CRADD (Death domain-containing protein CRADD), Homo sapiens [P78560]

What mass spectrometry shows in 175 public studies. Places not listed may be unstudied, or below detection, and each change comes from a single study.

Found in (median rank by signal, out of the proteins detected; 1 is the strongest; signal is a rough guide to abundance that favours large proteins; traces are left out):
• heart left ventricle | no. 1800 of 5500 (3 studies, 1800 to 2300)
• interventricular septum | no. 1900 of 5400 (1 study)
• jejunal mucosa | no. 2100 of 6400 (1 study)
• skin organoid epidermis | no. 2200 of 7100 (1 study)
• jejunal enterocytes | no. 2000 of 6200 (1 study)
• heart | no. 1800 of 4300 (2 studies, 1700 to 1900)
• left ventricle | no. 1900 of 5000 (5 studies, 1800 to 4600)
• EBC-1 cells | no. 2400 of 7100 (1 study)
• myocardium | no. 2300 of 6000 (1 study)
• right atrium | no. 2100 of 5200 (2 studies, 2000 to 2300)
• soleus muscle | no. 1800 of 3600 (1 study)
• left atrium | no. 2200 of 5300 (1 study)
• prostate tumor orthograft (Homo sapiens with Mus musculus) | no. 1700 of 3000 (1 study)
• jejunal enteroids | no. 2700 of 6700 (1 study)
• kidney tubules | no. 2300 of 5000 (1 study)
• SW1463 cells | no. 3100 of 8600 (1 study)
• skeletal muscle | no. 2100 of 3700 (2 studies, 2000 to 2100)
• Flp-In 293 cells | no. 3100 of 7700 (1 study)
• OPM-2 cells | no. 3200 of 8100 (1 study)
• right atrial appendage | no. 2400 of 3900 (1 study)
• head and neck squamous cell carcinoma tumor | no. 3700 of 9200 (1 study)
• HFFF-TERT fibroblasts (Homo sapiens with human cytomegalovirus) | no. 3000 of 5800 (1 study)
• hepatocytes | no. 2800 of 4800 (2 studies, 2000 to 3600)
• synovial fibroblasts | no. 3200 of 6000 (1 study)
• sperm | no. 3500 of 6800 (2 studies, 2800 to 4200)
• liver | no. 3200 of 5400 (4 studies, 2300 to 3200)
• stem cell-derived islets | no. 3000 of 4700 (1 study)
• bone marrow mesenchymal stromal cells | no. 3300 of 5800 (1 study)
• SK-N-BE(2) cells | no. 3800 of 7600 (1 study)
• 22Rv1 cells | no. 3400 of 5800 (2 studies, 2500 to 4300)
• HEK293T cells (Homo sapiens with Severe acute respiratory syndrome coronavirus 2) | no. 3200 of 5200 (1 study)
• cancer-associated fibroblasts | no. 3700 of 6700 (2 studies, 3000 to 4400)
• brain | no. 3600 of 6300 (1 study)
• HEK293T cells | no. 4100 of 8000 (8 studies, middle half 3600 to 4900)
• A549 cells (Homo sapiens with Influenza B virus) | no. 3400 of 5300 (1 study)
• dermal fibroblasts | no. 3900 of 7100 (2 studies, 3400 to 4400)
• HAP1 cells | no. 4000 of 7400 (4 studies, 3200 to 4900)
• neutrophils | no. 3300 of 5000 (1 study)
• MM.1S cells | no. 3900 of 6800 (5 studies, 3200 to 5600)
• HMC3 cells | no. 4200 of 8200 (1 study)
• K562 cells | no. 4000 of 7000 (10 studies, middle half 3500 to 4700)
• MV4-11 cells | no. 4100 of 7400 (1 study)
• LNCaP cells | no. 4200 of 7700 (2 studies, 3800 to 4500)
• organotypic epidermis | no. 3900 of 6700 (1 study)
• Merkel cell carcinoma xenograft tumor (Homo sapiens with Mus musculus) | no. 5000 of 11000 (1 study)
• HEK293 cells | no. 4200 of 7700 (7 studies, 2800 to 5300)
• iPSC-derived neurons | no. 4200 of 7500 (2 studies, 4100 to 4200)
• breast | no. 4200 of 7300 (1 study)
• hippocampus | no. 3600 of 5300 (1 study)
• HMy2.C1R cells | no. 4300 of 7700 (1 study)
• medulloblastoma | no. 4300 of 7700 (2 studies, 3900 to 4700)
• U2OS cells | no. 4600 of 8700 (3 studies, 3700 to 6400)
• cancer cell lines | no. 4000 of 6600 (1 study)
• substantia nigra | no. 3600 of 5200 (1 study)
• A375 cells | no. 4100 of 6900 (2 studies, 3400 to 4900)
• MEG-01 cells | no. 4300 of 7400 (1 study)
• T47D cells | no. 4200 of 6900 (1 study)
• Ewing sarcoma xenograft tumors (Homo sapiens with Mus musculus) | no. 3800 of 5600 (1 study)
• PANC-1 cells | no. 4700 of 8400 (1 study)
• exocrine pancreas | no. 3900 of 5800 (2 studies, 3100 to 4700)
• Huh7 cells | no. 5100 of 9800 (3 studies, 4400 to 7200)
• LP-1 cells | no. 4700 of 8100 (1 study)
• A549 cells (Homo sapiens with Influenza A virus) | no. 3900 of 5600 (1 study)
• MCF-7 cells | no. 4600 of 7600 (6 studies, 2200 to 5700)
• peripheral blood mononuclear cells | no. 4300 of 6600 (1 study)
• cultured adipocytes | no. 4100 of 6000 (1 study)
• medulloblastoma tumor | no. 4800 of 8300 (1 study)
• kidney cortex | no. 4200 of 6200 (1 study)
• blood outgrowth endothelial cells | no. 4900 of 8300 (1 study)
• SH-SY5Y cells | no. 5100 of 8900 (4 studies, 4600 to 6300)
• RKO cells | no. 4600 of 7300 (2 studies, 4100 to 5100)
• A549 cells | no. 4800 of 7700 (10 studies, middle half 4100 to 5400)
• QBI-293 cells | no. 4500 of 7000 (1 study)
• lung endothelial cells | no. 5100 of 8500 (1 study)
• HepG2 cells | no. 5200 of 8900 (2 studies, 4200 to 6200)
• MCF10A cells | no. 5100 of 8400 (2 studies, 4800 to 5400)
• iPSC-derived dopaminergic neurons | no. 5200 of 8800 (1 study)
• mobilized peripheral blood CD34+ cells | no. 5100 of 8300 (1 study)
• embryonic stem cells | no. 4800 of 7200 (1 study)
• pancreatic islets | no. 4700 of 6900 (1 study)
• PC-3 cells | no. 5100 of 8300 (2 studies, 4300 to 6000)
• Jurkat cells | no. 5100 of 8000 (4 studies, 3600 to 6300)
• leukemic stem/progenitor cells | no. 5000 of 7800 (1 study)
• iPSC-derived cardiomyocytes | no. 5300 of 8800 (2 studies, 3700 to 6900)
• MIA PaCa-2 cells | no. 5300 of 8600 (1 study)
• articular chondrocytes | no. 4900 of 7200 (1 study)
• endothelial colony forming cells | no. 5200 of 8300 (1 study)
• aortic endothelial cells | no. 5300 of 8600 (1 study)
• SW480 cells | no. 5300 of 8500 (1 study)
• liver endothelial cells | no. 5300 of 8400 (1 study)
• induced pluripotent stem cells | no. 5200 of 7900 (1 study)
• kidney endothelial cells | no. 5400 of 8500 (1 study)
• HUVEC | no. 5600 of 8900 (2 studies, 5500 to 5600)
• MDA-MB-231 cells | no. 5700 of 9300 (4 studies, 4800 to 6300)
• Ewing sarcoma cells | no. 5100 of 7300 (1 study)
• T-ALL cells | no. 5200 of 7500 (1 study)
• induced neurons | no. 5200 of 7600 (3 studies, 3200 to 5300)
• cardiac endothelial cells | no. 5500 of 8400 (1 study)
• brain endothelial cells | no. 5600 of 8500 (1 study)
• A431 cells | no. 5500 of 7900 (1 study)
• D283 Med cells | no. 6100 of 9600 (1 study)
• prostate cancer cells | no. 6200 of 9600 (1 study)
• HT-1080 cells | no. 5700 of 8200 (1 study)
• PSN1 cells | no. 6000 of 8900 (1 study)
• NCI-H660 cells | no. 6200 of 9500 (1 study)
• HEK293 Flp-In cells | no. 5900 of 8400 (1 study)
• T-REx-293 cells | no. 6200 of 8900 (1 study)
• LS180 cells | no. 6900 of 11000 (1 study)
• 1321N1 cells | no. 7000 of 11000 (1 study)
• MDA-MB-468 cells | no. 7300 of 11000 (1 study)
• SK-MEL-28 cells | no. 7400 of 11000 (1 study)

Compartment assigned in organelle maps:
• cytosol | U2OS cells, NCI-H2009 cells, HEK293 cells, SGBS adipocytes, SGBS preadipocytes, iNeurons

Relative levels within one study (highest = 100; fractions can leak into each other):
• prostate cancer cell lines 100, haematopoietic and lymphoid cancer cell lines 82, pleura cancer cell lines 75, large intestine cancer cell lines 65, down to thyroid cancer cells 31
• T47D cells 100, HCC1419 cells 78, MCF7 cells 65, MDA-MB-157 cells 64, down to HCC38 cells 36
• adipocytes 100, white adipose tissue 40, stromal vascular fraction 25
• HuH-1 cells 100, HuH-6 cells 93, HepG2 cells 29, HLF cells 28, down to SNU-182 cells 11
• K562 cells 100, MCF7 cells 47, A431 cells 43, NCI-H1975 cells 35, down to NCI-H2030 cells 18
• HuH-1 cells 100, Huh-6 cells 93, HepG2 cells 29, HLF cells 28, down to PH5CH-LTm cells 5

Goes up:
• human 22Rv1 prostate cancer cells vs human RWPE-1 benign prostate epithelial cells | 22Rv1 prostate cancer cells vs benign RWPE-1 cells, both in MEM | 2.1x (n=3)
• human Calu-3 cells | SARS-CoV-2 infection (24 h) vs mock | 1.6x (n=3)
• human HT-1080 fibrosarcoma cells | miR-940 overexpression vs control pre-miR transfection | 2x (n=4)
• proliferative early-passage human IMR90 lung fibroblasts | Inflachromene (5 days) vs untreated | 1.8x (n=3)
• human hiPSC-derived Ngn2-induced neurons vs human hiPSCs | Ngn2-induced neurons (18 days) vs hiPSCs | 4.1x (n=2)
• H9 human embryonic stem cells differentiating into induced neurons by NGN2 induction | day 2 vs day 0 of neuronal differentiation | 1.5x (n=2)
• H9 human embryonic stem cells differentiating into induced neurons by NGN2 induction | day 4 vs day 0 of neuronal differentiation | 1.9x (n=2)
• H9 human embryonic stem cells differentiating into induced neurons by NGN2 induction | day 6 vs day 0 of neuronal differentiation | 1.8x (n=2)
• H9 human embryonic stem cells differentiating into induced neurons by NGN2 induction | day 8 vs day 0 of neuronal differentiation | 1.9x (n=2); this study has 2 more such comparisons
• human iPSC-derived cells carrying doxycycline-inducible NGN2, cultured feeder-free | day 7 of neuronal induction vs undifferentiated iPSCs | 2.2x (n=3)
• human iPSC-derived cells carrying doxycycline-inducible NGN2, cultured feeder-free | day 14 of neuronal induction vs undifferentiated iPSCs | 2.2x (n=3)
• human iPSC-derived cardiomyocytes | day 60 vs day 5 of maturation, wild type | 3.6x (n=3)
• human KOLF2.1J iPSCs differentiated into neurons in culture | day 14 of neuronal differentiation vs undifferentiated iPSCs | 1.7x (n=5)
• human KOLF2.1J iPSCs differentiated into neurons in culture | day 21 of neuronal differentiation vs undifferentiated iPSCs | 1.6x (n=5)
• immortalized human KM155C25 skeletal muscle satellite cells | differentiation day 4 (96 h) vs proliferating myoblasts (day -1) | 1.4x (n=3)
• human LNCaP prostate cancer cells vs human RWPE-1 benign prostate epithelial cells | LNCaP prostate cancer cells vs benign RWPE-1 cells, both in MEM | 1.7x (n=3)
• WHO grade I meningioma tumour tissue from patients | formalin-fixed paraffin-embedded vs fresh frozen preservation | quantified only in FFPE (n=8)
• primary human myotubes differentiated in culture from skeletal muscle myoblasts in serum-free medium | day 10 vs day 1 of differentiation, with IGF1 | 1.9x (n=4)
• human ReNcell neural stem cells differentiated into neurons | day 18 vs day 0 of neuronal induction, 2D culture | 1.3x (n=2)
• human SH-SY5Y neuroblastoma cells | differentiated vs undifferentiated, wild type | 2.6x (n=3)
• human SH-SY5Y neuroblastoma cells | differentiation for 10 days vs undifferentiated, wild type | 1.5x (n=3)

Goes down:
• BRAF-inhibitor-resistant human A375R melanoma cells selected with PLX4032 vs human A375 melanoma cells | BRAF-inhibitor-resistant A375R vs parental A375, both DMSO-treated | 1.6x (n=4)
• human A549 cells | influenza A virus infection (18 h) vs mock | 2x (n=3)
• embryoid bodies differentiated from human HS980 embryonic stem cells vs human HS980 embryonic stem cells | embryoid body differentiation vs undifferentiated stem cells | 1.3x (n=3)
• patient-derived GNS166 glioma stem cells cultured as adherent neural stem cell cultures | 5 µM FRB44 vs untreated | 2.5x (n=4)
• patient-derived GNS166 glioma stem cells cultured as adherent neural stem cell cultures | 5 µM FRB56 vs untreated | 2.1x (n=4)
• human HEK293T cells | chronic heat stress 39 °C for 4 days vs 37 °C, wild type | 1.6x (n=3)
• human HFFF-TERT fibroblasts | MG132 (from 2 h after infection) vs no MG132, in vaccinia virus infection at 12 h | 1.3x (n=3)
• human induced pluripotent stem cells 201B7 vs human dermal fibroblasts HDF1388 in culture | iPSC 201B7 vs parental dermal fibroblasts | 2.7x (n=3)
• small extracellular vesicles from the supernatant of human iPSC-derived astrocytes | JC polyomavirus infection (day 21) vs mock infection | 2.1x (n=4)
• small extracellular vesicles from the supernatant of human iPSC-derived astrocytes | JC polyomavirus infection (day 28) vs mock infection | 2.5x (n=4)
• human Ff-I01 iPSCs differentiated into hepatocyte-like cells in 2D culture | day 7 of differentiation vs day 0 iPSCs | 1.5x (n=3)
• liver tissue from patients with hepatocellular carcinoma | hepatocellular carcinoma tumor vs adjacent non-tumor tissue | 1.8x (n=124)
• human SEM B-cell acute lymphoblastic leukemia cells carrying an auxin-inducible degron on CTCF | CTCF degradation by IAA (48 h) vs untreated | 1.4x (n=3)
• in vitro differentiated human SGBS adipocytes | 10 µM TBBPA vs DMSO (8 days) | 2.1x (n=4)
• human SH-SY5Y neuroblastoma cells | retinoic acid (7 days) vs vehicle | quantified only in vehicle 7 d (n=3)
• PMA-differentiated human THP-1 macrophages vs human THP-1 cells | PMA-differentiated M0 macrophages vs undifferentiated THP-1 monocytes | 1.6x (n=3)

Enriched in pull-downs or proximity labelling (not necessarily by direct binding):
• streptavidin pull-downs of biotinylated proteins from human HEK293T cells transiently expressing APEX2 fusion proteins | GPER1-APEX2 proximity labelling vs APEX2-NES control | 2.7x (n=3)
• streptavidin pull-downs of biotinylated proteins from human HEK293T cells transiently expressing APEX2 fusion proteins | GPER1-APEX2 with estradiol vs APEX2-NES control | 3.1x (n=3)

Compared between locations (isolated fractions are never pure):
• Homo sapiens | primary adipocytes vs stromal vascular fraction | 4x higher (n=7)
• Homo sapiens | HepG2 cells vs PH5CH hepatocytes | 2x higher (n=3)
• Homo sapiens | PC3 vs 22RV1 cells, both vehicle controls in full medium | 3.3x lower (n=2)